== Equus caballus RPS15, 40S ribosomal protein S15 ==

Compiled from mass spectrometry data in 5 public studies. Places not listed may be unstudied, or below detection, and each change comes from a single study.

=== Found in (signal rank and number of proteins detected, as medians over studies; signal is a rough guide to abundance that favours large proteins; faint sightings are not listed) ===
endometrium; #290 of 2000 (1 study)
articular cartilage; #700 of 3000 (1 study)
myofibroblasts; #1000 of 3200 (1 study)
left atrium; #1100 of 2500 (1 study)
superficial digital flexor tendon; #1900 of 4600 (1 study)
common digital extensor tendon; #2400 of 3800 (1 study)
deep digital flexor tendon; #2400 of 3900 (1 study)